## Pseudomonas putida PP_4203 Electron transfer flavoprotein-ubiquinone oxidoreductase

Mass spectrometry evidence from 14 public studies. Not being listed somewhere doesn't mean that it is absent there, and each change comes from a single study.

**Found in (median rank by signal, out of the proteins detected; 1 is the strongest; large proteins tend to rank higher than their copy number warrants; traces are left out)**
  cultured cells  no. 380 of 2000 (14 studies, middle half 310 to 440)

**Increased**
  isoprenol vs no isoprenol — Pseudomonas putida KT2440 strain HGL0640 cultured in M9 glucose medium — 2.3-fold (n=3)
  2 g/L isoprenol vs glucose — Pseudomonas putida KT2440 wild-type cells carrying plasmid pTE518 — 1.6-fold (n=2)
  CRISPRi PP_0368+PP_0437 vs control strain — Pseudomonas putida KT2440 CRISPRi strains engineered for isoprenol production — 2.2-fold (n=3)
  CRISPRi PP_0368+PP_0528+PP_0812 vs control strain — Pseudomonas putida KT2440 CRISPRi strains engineered for isoprenol production — 1.6-fold (n=3)
  CRISPRi PP_0368+PP_0751+PP_0812+PP_0815 vs control strain — Pseudomonas putida KT2440 CRISPRi strains engineered for isoprenol production — 1.7-fold (n=3)
  CRISPRi PP_0368+PP_0751+PP_0812 vs control strain — Pseudomonas putida KT2440 CRISPRi strains engineered for isoprenol production — 1.6-fold (n=3); this study has 9 more such comparisons
  CRISPRi array targeting PP_0368, PP_0528, PP_0751, PP_0815 vs control strain — Pseudomonas putida KT2440 engineered strains for isoprenol production — 1.6-fold (n=3)